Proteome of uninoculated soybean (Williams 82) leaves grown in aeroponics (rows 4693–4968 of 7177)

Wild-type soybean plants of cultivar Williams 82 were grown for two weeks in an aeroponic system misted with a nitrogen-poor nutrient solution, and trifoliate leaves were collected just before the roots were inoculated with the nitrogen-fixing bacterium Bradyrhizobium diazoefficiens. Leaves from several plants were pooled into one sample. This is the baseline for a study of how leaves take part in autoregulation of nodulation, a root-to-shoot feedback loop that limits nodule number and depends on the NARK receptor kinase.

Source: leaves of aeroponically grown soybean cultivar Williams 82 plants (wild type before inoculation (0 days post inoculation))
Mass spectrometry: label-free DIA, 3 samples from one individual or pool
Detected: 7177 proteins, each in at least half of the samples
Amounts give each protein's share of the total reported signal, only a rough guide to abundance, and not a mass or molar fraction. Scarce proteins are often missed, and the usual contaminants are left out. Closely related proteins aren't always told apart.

| Rank | Id | Name | Share (ppm) |
| --- | --- | --- | --- |
| 4693 | LOC100787207 | non-reducing end alpha-L-arabinofuranosidase | 20 |
| 4694 | LOC100800843 | ADP/ATP translocase | 20 |
| 4695 | LOC100798273 | AP-2 complex subunit alpha | 20 |
| 4696 | A0A0R0FR50 | mRNA cap-binding protein | 20 |
| 4697 | A0A0R0IF70 | Stress-response A/B barrel domain-containing protein | 19 |
| 4698 | LOC100797180 | Plant intracellular Ras-group-related LRR protein 3 | 19 |
| 4699 | LOC100814987 | Pectinesterase | 19 |
| 4700 | I1JV53 | F-box domain-containing protein | 19 |
| 4701 | GLYMA_20G153900 | fructokinase | 19 |
| 4702 | LOC100813492 | Jasmonic acid-amido synthetase JAR1 | 19 |
| 4703 | LOC100777139 | Pentacotripeptide-repeat region of PRORP domain-containing protein | 19 |
| 4704 | LOC100785630 | Protein disulfide-isomerase | 19 |
| 4705 | LOC100781083 | Cell wall hydroxyproline-rich glycoprotein | 19 |
| 4706 | A0A0R0G4U4 | Uncharacterized protein | 19 |
| 4707 | GLYMA_07G018600 | Isochorismatase-like domain-containing protein | 19 |
| 4708 | LOC100810714 | Protein kinase domain-containing protein | 19 |
| 4709 | LOC100810510 | ABC transporter B family member 25 | 19 |
| 4710 | GLYMA_02G078600 | Dehydrogenase/reductase SDR family member 12 | 19 |
| 4711 | LOC100791400 | Protein LUTEIN DEFICIENT 5, chloroplastic | 19 |
| 4712 | AMT1.2 | Ammonium transporter | 19 |
| 4713 | GLYMA_08G221000 | Ubiquitin-specific protease family C19-related protein | 19 |
| 4714 | LOC100819837 | PsbP C-terminal domain-containing protein | 19 |
| 4715 | LOC100814163 | Photosynthetic NDH subunit of lumenal location 3, chloroplastic | 19 |
| 4716 | LOC100818441 | Glucose-6-phosphate isomerase | 19 |
| 4717 | LOC100807619 | HTH La-type RNA-binding domain-containing protein | 19 |
| 4718 | LOC100526853 | Phosphoglycerate mutase | 19 |
| 4719 | A0A0R0ICA1 | beta-fructofuranosidase | 19 |
| 4720 | LOC100797118 | CSC1-like protein ERD4 | 19 |
| 4721 | LOC100810405 | HTH TFE/IIEalpha-type domain-containing protein | 19 |
| 4722 | LOC100808136 | Clu domain-containing protein | 19 |
| 4723 | LOC100790120 | Mitochondrial import inner membrane translocase subunit | 19 |
| 4724 | A0A0R0FQE9 | AB hydrolase-1 domain-containing protein | 19 |
| 4725 | I1JI23 | histone acetyltransferase | 19 |
| 4726 | I1LVH8 | Peroxidase | 19 |
| 4727 | A0A0R0IED0 | SPX domain-containing protein | 19 |
| 4728 | GLYMA_03G195900 | Glucosamine 6-phosphate N-acetyltransferase | 19 |
| 4729 | LOC100778485 | Small nuclear ribonucleoprotein Sm D1 | 19 |
| 4730 | LOC100810430 | CpSecY | 19 |
| 4731 | LOC100791616 | Crooked neck protein | 19 |
| 4732 | I1JWQ3 | Plant intracellular Ras-group-related LRR protein 7 | 19 |
| 4733 | LOC100786918 | Molybdopterin synthase catalytic subunit | 19 |
| 4734 | NAC012 | NAC transcription factor | 19 |
| 4735 | LOC100527041 | Beta-hexosaminidase | 19 |
| 4736 | GLYMA_04G081400 | Peptidase S9 prolyl oligopeptidase catalytic domain-containing protein | 19 |
| 4737 | LOC100806368 | BHLH domain-containing protein | 19 |
| 4738 | LOC100789340 | cysteine desulfurase | 19 |
| 4739 | GLYMA_19G223400 | Uncharacterized protein | 19 |
| 4740 | I1KB92 | Alpha-galactosidase | 19 |
| 4741 | GLYMA_04G177700 | Uncharacterized protein | 19 |
| 4742 | LOC100789318 | t-SNARE coiled-coil homology domain-containing protein | 19 |
| 4743 | LOC100500493 | C2 domain-containing protein | 19 |
| 4744 | LOC100782491 | LsmAD domain-containing protein | 19 |
| 4745 | A0A0R0ECH4 | Poly A polymerase head domain-containing protein | 19 |
| 4746 | LOC100784647 | Pentacotripeptide-repeat region of PRORP domain-containing protein | 19 |
| 4747 | GLYMA_17G144100 | MYB transcription factor MYB180 | 19 |
| 4748 | LOC100802353 | dihydropyrimidinase | 19 |
| 4749 | GLYMA_04G192300 | 1,3-beta-glucan synthase | 19 |
| 4750 | I1KG41 | YGGT family protein | 19 |
| 4751 | LOC100779691 | Uncharacterized protein | 19 |
| 4752 | LOC100814188 | Protein kinase domain-containing protein | 19 |
| 4753 | LOC100817021 | Spermidine sinapoyl-CoA acyltransferase | 19 |
| 4754 | LOC100500620 | NADH dehydrogenase [ubiquinone] 1 beta subcomplex subunit 10-B | 19 |
| 4755 | LOC100778785 | Dihydrolipoamide acetyltransferase component of pyruvate dehydrogenase complex | 19 |
| 4756 | GLYMA_06G141700 | Transcription elongation factor | 19 |
| 4757 | I1KUF4 | Phosphatidylserine decarboxylase proenzyme 2 | 19 |
| 4758 | LOC100526946 | Uncharacterized protein | 19 |
| 4759 | I1MF78 | Acyl carrier protein | 19 |
| 4760 | LOC106796002 | Pectinesterase | 19 |
| 4761 | LOC100794483 | Bacterial surface antigen (D15) domain-containing protein | 19 |
| 4762 | A0A0R0J9H2 | UTP--glucose-1-phosphate uridylyltransferase | 19 |
| 4763 | GLYMA_19G237300 | Uncharacterized protein | 19 |
| 4764 | GLYMA_04G196800 | CBS domain-containing protein | 19 |
| 4765 | LOC100788609 | Strictosidine synthase conserved region domain-containing protein | 19 |
| 4766 | A0A0R0JFN7 | Transcriptional corepressor SEUSS | 19 |
| 4767 | LOC100808718 | t-SNARE coiled-coil homology domain-containing protein | 19 |
| 4768 | LOC100803412 | Rad21/Rec8-like protein N-terminal domain-containing protein | 19 |
| 4769 | LOC100782113 | Uncharacterized protein | 19 |
| 4770 | A0A0R0FEG5 | 3-ketodihydrosphingosine reductase | 19 |
| 4771 | GLYMA_19G169500 | Uncharacterized protein | 19 |
| 4772 | LOC100802369 | Complex 1 LYR protein domain-containing protein | 19 |
| 4773 | LOC100812009 | BTB domain-containing protein | 19 |
| 4774 | LOC100499885 | Ubiquitin-like domain-containing protein | 19 |
| 4775 | A0A0R0JDA7 | LisH domain-containing protein | 19 |
| 4776 | LOC100804453 | Protein CROWDED NUCLEI 4 | 19 |
| 4777 | LOC100306503 | Ribosomal protein L37 | 19 |
| 4778 | LOC100778302 | Arf-GAP domain-containing protein | 19 |
| 4779 | LOC102666492 | PWWP domain-containing protein | 19 |
| 4780 | LOC100784504 | RING-type E3 ubiquitin transferase | 19 |
| 4781 | LOC100819026 | FHA domain-containing protein | 19 |
| 4782 | GLYMA_08G218800 | Photosynthetic NDH subunit of subcomplex B 1, chloroplastic | 19 |
| 4783 | LOC100816950 | Alpha-glucosidase | 19 |
| 4784 | LOC100786227 | glutaminase | 19 |
| 4785 | LOC100785008 | Uncharacterized protein | 19 |
| 4786 | LOC100801729 | starch synthase | 19 |
| 4787 | GLYMA_08G030200 | Uncharacterized protein | 19 |
| 4788 | LOC100777899 | HECT-type E3 ubiquitin transferase | 19 |
| 4789 | LOC100815424 | YbaK/aminoacyl-tRNA synthetase-associated domain-containing protein | 19 |
| 4790 | A0A0R4J2R6 | non-specific serine/threonine protein kinase | 19 |
| 4791 | GLYMA_18G283400 | Glycoside hydrolase family 19 catalytic domain-containing protein | 19 |
| 4792 | LOC100807745 | Transcription factor | 19 |
| 4793 | GLYMA_06G019900 | MaoC-like domain-containing protein | 19 |
| 4794 | LOC100785452 | Methyltransferase type 11 domain-containing protein | 19 |
| 4795 | LOC100818593 | 3-deoxy-manno-octulosonate cytidylyltransferase | 19 |
| 4796 | LOC100777962 | Biotin carboxyl carrier protein of acetyl-CoA carboxylase | 19 |
| 4797 | A0A0R0GY69 | Protein FLX-like 3 | 19 |
| 4798 | LOC100815328 | 4a-hydroxytetrahydrobiopterin dehydratase | 19 |
| 4799 | LOC100778298 | Calcineurin-like phosphoesterase domain-containing protein | 19 |
| 4800 | I1JLS1 | mRNA guanylyltransferase | 19 |
| 4801 | GLYMA_01G144800 | Peptidyl-prolyl cis-trans isomerase | 19 |
| 4802 | A0A0R4J5I5 | serine O-acetyltransferase | 19 |
| 4803 | LOC102660202 | DUF2921 family protein | 19 |
| 4804 | A0A0R0H004 | Ubiquitin carboxyl-terminal hydrolase | 19 |
| 4805 | A0A0R0HJ32 | MAR-binding filament-like protein 1-1 | 19 |
| 4806 | LOC100814950 | DUF2470 domain-containing protein | 19 |
| 4807 | LOC100790031 | Uncharacterized protein | 19 |
| 4808 | K7KP00 | RRM domain-containing protein | 19 |
| 4809 | I1JZZ2 | Protein kinase domain-containing protein | 19 |
| 4810 | LOC100791893 | PCI domain-containing protein | 19 |
| 4811 | LOC100789351 | RRM domain-containing protein | 19 |
| 4812 | LOC100805538 | Serine/threonine-protein phosphatase | 19 |
| 4813 | CYP81E11 | Cytochrome P450 monooxygenase CYP81E11 | 19 |
| 4814 | LOC100787451 | phosphopyruvate hydratase | 19 |
| 4815 | I1LWH3 | procollagen-proline 4-dioxygenase | 19 |
| 4816 | GLYMA_U025900 | PPM-type phosphatase domain-containing protein | 19 |
| 4817 | K7K1B5 | starch synthase | 19 |
| 4818 | CYP51 | Peptidyl-prolyl cis-trans isomerase | 19 |
| 4819 | GLYMA_16G175400 | Glycosyltransferase | 19 |
| 4820 | LOC100801664 | Mediator of RNA polymerase II transcription subunit 25 | 19 |
| 4821 | LOC100780758 | Dihydrolipoamide acetyltransferase component of pyruvate dehydrogenase complex | 19 |
| 4822 | LOC100795139 | Coiled-coil domain-containing protein SCD2 | 19 |
| 4823 | GLYMA_14G003300 | N-acetyltransferase domain-containing protein | 18 |
| 4824 | LOC100800382 | EGF-like calcium-binding domain-containing protein | 18 |
| 4825 | LOC100787075 | J domain-containing protein | 18 |
| 4826 | LOC100813194 | Beta-glucosidase 44 | 18 |
| 4827 | LOC100775624 | PII protein | 18 |
| 4828 | LOC100791570 | RRM domain-containing protein | 18 |
| 4829 | LOC100796346 | W2 domain-containing protein | 18 |
| 4830 | LOC100796980 | Uncharacterized protein | 18 |
| 4831 | LOC100808507 | non-specific serine/threonine protein kinase | 18 |
| 4832 | LOC100779149 | Vacuolar protein sorting-associated protein 51 homolog | 18 |
| 4833 | I1JPS2 | Uncharacterized protein | 18 |
| 4834 | LOC100819202 | CCR4-NOT transcription complex subunit 3 | 18 |
| 4835 | HDA6 | Histone deacetylase domain-containing protein | 18 |
| 4836 | LOC100782242 | Clp R domain-containing protein | 18 |
| 4837 | LOC100500514 | HR-like lesion-inducer | 18 |
| 4838 | A0A0R0EMD9 | Myb-like domain-containing protein | 18 |
| 4839 | LOC100791368 | Amino acid transporter transmembrane domain-containing protein | 18 |
| 4840 | LOC100807012 | Heparanase-like protein 1 | 18 |
| 4841 | LOC100802280 | UDP-glucose 6-dehydrogenase | 18 |
| 4842 | LOC100806083 | Serine/threonine-protein phosphatase 5 | 18 |
| 4843 | LOC100816271 | Exoribonuclease phosphorolytic domain-containing protein | 18 |
| 4844 | GLYMA_14G038300 | Cysteine proteinase inhibitor | 18 |
| 4845 | A0A0R0L8Q3 | Uncharacterized protein | 18 |
| 4846 | LOC100800236 | Cytochrome P450 | 18 |
| 4847 | I1JDU7 | Uncharacterized protein | 18 |
| 4848 | A0A0R0IZX1 | Pantothenate kinase 2 | 18 |
| 4849 | LOC100811113 | Pentacotripeptide-repeat region of PRORP domain-containing protein | 18 |
| 4850 | LOC100781757 | WPP domain-interacting protein | 18 |
| 4851 | GLYMA_18G237900 | Uncharacterized protein | 18 |
| 4852 | LOC100818448 | BRCT domain-containing protein | 18 |
| 4853 | GLYMA_18G236800 | Mitogen-activated protein kinase | 18 |
| 4854 | A0A0R0FFK4 | DUF1997 family protein | 18 |
| 4855 | GLYMA_06G155700 | F-box domain-containing protein | 18 |
| 4856 | A0A0R0IMG0 | RRM domain-containing protein | 18 |
| 4857 | LOC102668257 | PWWP domain-containing protein | 18 |
| 4858 | LOC100812682 | GrpE protein homolog | 18 |
| 4859 | LOC100815846 | Fatty acid hydroxylase domain-containing protein | 18 |
| 4860 | LOC100306337 | Phytocyanin domain-containing protein | 18 |
| 4861 | GLYMA_11G027000 | Hydroxymethylglutaryl-CoA synthase | 18 |
| 4862 | LOC100807800 | Ubiquinone biosynthesis monooxygenase COQ6, mitochondrial | 18 |
| 4863 | LOC100500273 | HD/PDEase domain-containing protein | 18 |
| 4864 | LOC100786225 | Protein kinase domain-containing protein | 18 |
| 4865 | A0A0R0EZ62 | Reticulon-like protein | 18 |
| 4866 | LOC100814910 | Glucose-1-phosphate adenylyltransferase | 18 |
| 4867 | GLYMA_05G003400 | RRM domain-containing protein | 18 |
| 4868 | LOC100811899 | UDP-glucose:glycoprotein glucosyltransferase | 18 |
| 4869 | A0A0R0IZU0 | UBA domain-containing protein | 18 |
| 4870 | LOC100785660 | Lysine--tRNA ligase | 18 |
| 4871 | GLYMA_11G237800 | C2 domain-containing protein | 18 |
| 4872 | LOC100815500 | Signal recognition particle receptor subunit beta | 18 |
| 4873 | LOC100783340 | COP9 signalosome complex subunit 3 | 18 |
| 4874 | LOC100785521 | Glycosyltransferase | 18 |
| 4875 | LOC100808386 | Uncharacterized protein | 18 |
| 4876 | LOC100796521 | Protein FATTY ACID EXPORT 1, chloroplastic | 18 |
| 4877 | LOC100806669 | K Homology domain-containing protein | 18 |
| 4878 | LOC100784940 | Rieske domain-containing protein | 18 |
| 4879 | LOC100818305 | UDENN domain-containing protein | 18 |
| 4880 | LOC100819800 | WPP domain-containing protein | 18 |
| 4881 | I1LYC8 | Uncharacterized protein | 18 |
| 4882 | CHR5 | Chalcone reductase | 18 |
| 4883 | LOC100799735 | Uncharacterized protein | 18 |
| 4884 | LOC100807264 | Importin N-terminal domain-containing protein | 18 |
| 4885 | LOC100811766 | SEC7 domain-containing protein | 18 |
| 4886 | LOC100795053 | Protein transport protein sec16 | 18 |
| 4887 | GLYMA_14G123400 | N-acetyltransferase domain-containing protein | 18 |
| 4888 | LOC100796047 | Annexin | 18 |
| 4889 | GLYMA_14G177600 | Phytocyanin domain-containing protein | 18 |
| 4890 | I1J4P0 | TFIIS N-terminal domain-containing protein | 18 |
| 4891 | I1K4S4 | S-adenosylmethionine transporter | 18 |
| 4892 | LOC100819382 | LysM domain-containing protein | 18 |
| 4893 | GLYMA_19G129900 | Pentacotripeptide-repeat region of PRORP domain-containing protein | 18 |
| 4894 | LOC100814161 | mRNA-decapping enzyme-like protein | 18 |
| 4895 | A0A0R0FYP1 | LEC14B homolog | 18 |
| 4896 | LOC100786534 | Peptidase S59 domain-containing protein | 18 |
| 4897 | LOC100799903 | AB hydrolase-1 domain-containing protein | 18 |
| 4898 | LOC100806538 | phosphopyruvate hydratase | 18 |
| 4899 | LOC100799172 | Uncharacterized protein | 18 |
| 4900 | GLYMA_13G061100 | Uncharacterized protein | 18 |
| 4901 | I1JBG1 | SMP-30/Gluconolactonase/LRE-like region domain-containing protein | 18 |
| 4902 | GLYMA_13G236400 | Single-stranded DNA binding protein Ssb-like OB fold domain-containing protein | 18 |
| 4903 | LOC100819144 | Protein ECERIFERUM 26-like | 18 |
| 4904 | LOC100799878 | RING-type E3 ubiquitin transferase | 18 |
| 4905 | C6TH50 | Xyloglucan endotransglucosylase/hydrolase | 18 |
| 4906 | LOC100800630 | Uncharacterized protein | 18 |
| 4907 | GLYMA_10G252900 | Gnk2-homologous domain-containing protein | 18 |
| 4908 | LOC100793293 | protein-serine/threonine phosphatase | 18 |
| 4909 | A0A0R0H6P7 | Vacuolar fusion protein MON1 homolog | 18 |
| 4910 | C6SW14 | Fiber protein Fb34 | 18 |
| 4911 | A0A0R0JI09 | CHD3-type chromatin-remodeling factor PICKLE | 18 |
| 4912 | GLYMA_06G020700 | Methyltransferase | 18 |
| 4913 | LOC100814032 | Mitochondrial adenine nucleotide transporter ADNT1 | 18 |
| 4914 | rpoC1 | DNA-directed RNA polymerase subunit beta' | 18 |
| 4915 | LOC100788727 | Protein kinase domain-containing protein | 18 |
| 4916 | GLYMA_08G264900 | non-specific serine/threonine protein kinase | 18 |
| 4917 | eIF4E1 | Eukaryotic translation initiation factor 4E-1 | 18 |
| 4918 | LOC100801925 | Saccharopine dehydrogenase NADP binding domain-containing protein | 18 |
| 4919 | I1KUP2 | Multiple organellar RNA editing factor 1, mitochondrial | 18 |
| 4920 | LOC100799837 | DNA topoisomerase I | 18 |
| 4921 | GLYMA_16G172600 | ABC-type xenobiotic transporter | 18 |
| 4922 | LOC100806593 | Probable 6-phosphogluconolactonase | 18 |
| 4923 | LOC100777200 | Threonine dehydratase | 18 |
| 4924 | A0A0R0JT66 | Uncharacterized protein | 18 |
| 4925 | I1MTM7 | Smr domain-containing protein | 18 |
| 4926 | LOC100794350 | FAS1 domain-containing protein | 18 |
| 4927 | LOC100782585 | ATP-dependent Clp protease proteolytic subunit | 18 |
| 4928 | LOC100786129 | Aminotransferase class V domain-containing protein | 18 |
| 4929 | C6SWC6 | Protein RER1 | 18 |
| 4930 | GLYMA_19G130200 | BZIP transcription factor | 18 |
| 4931 | AOC1 | allene-oxide cyclase | 18 |
| 4932 | LOC100796104 | Methyltransferase | 18 |
| 4933 | LOC100500257 | Uncharacterized protein | 18 |
| 4934 | A0A0R0JG13 | Nucleoside phosphorylase domain-containing protein | 18 |
| 4935 | LOC100785229 | Long-chain-fatty-acid--CoA ligase | 18 |
| 4936 | LOC100787182 | phosphoribosylaminoimidazole carboxylase | 18 |
| 4937 | A0A0R0HYU5 | Uncharacterized protein | 18 |
| 4938 | GLYMA_09G240800 | Thioredoxin domain-containing protein | 18 |
| 4939 | LOC100788478 | AAA+ ATPase domain-containing protein | 18 |
| 4940 | LOC100817821 | Ubiquitin receptor RAD23 | 18 |
| 4941 | LOC100795917 | Proteasome-associated protein ECM29 homolog | 18 |
| 4942 | LOC100799135 | Cytochrome b-c1 complex subunit Rieske, mitochondrial | 18 |
| 4943 | LOC100777656 | Protein ROOT HAIR DEFECTIVE 3 homolog | 18 |
| 4944 | I1LQD7 | fructokinase | 18 |
| 4945 | I1ML28 | H/ACA ribonucleoprotein complex subunit | 18 |
| 4946 | A0A0R0GKE7 | RRM domain-containing protein | 18 |
| 4947 | A0A0R0HQ34 | Mur ligase central domain-containing protein | 18 |
| 4948 | A0A0R4J4T5 | Leucine carboxyl methyltransferase 1 homolog | 18 |
| 4949 | GLYMA_02G299400 | Mitochondrial import inner membrane translocase subunit TIM50 | 18 |
| 4950 | A0A0R0FN93 | Maspardin | 17 |
| 4951 | LOC100806823 | Clu domain-containing protein | 17 |
| 4952 | LOC100777616 | Nuclear pore complex protein NUP205 | 17 |
| 4953 | LOC100788425 | Uncharacterized protein | 17 |
| 4954 | GLYMA_16G137200 | TIR domain-containing protein | 17 |
| 4955 | LOC100803528 | MRH domain-containing protein | 17 |
| 4956 | LOC100803423 | Glycosyltransferase | 17 |
| 4957 | LOC100801294 | Protein kinase domain-containing protein | 17 |
| 4958 | LOC100816705 | beta-glucosidase | 17 |
| 4959 | LOC100820115 | EGF-like domain-containing protein | 17 |
| 4960 | LOC100786881 | SWI/SNF complex subunit SWI3D | 17 |
| 4961 | GLYMA_06G145300 | Peroxidase | 17 |
| 4962 | GLYMA_07G244600 | Gamma-glutamylcyclotransferase AIG2-like domain-containing protein | 17 |
| 4963 | LOC100794371 | Uncharacterized protein | 17 |
| 4964 | Q948P5 | Ferritin-4, chloroplastic | 17 |
| 4965 | LOC100781532 | Saccharopine dehydrogenase NADP binding domain-containing protein | 17 |
| 4966 | A0A0R0KHF1 | CRAL-TRIO domain-containing protein | 17 |
| 4967 | LOC100802446 | RRM domain-containing protein | 17 |
| 4968 | LOC100792386 | Glycosyltransferase | 17 |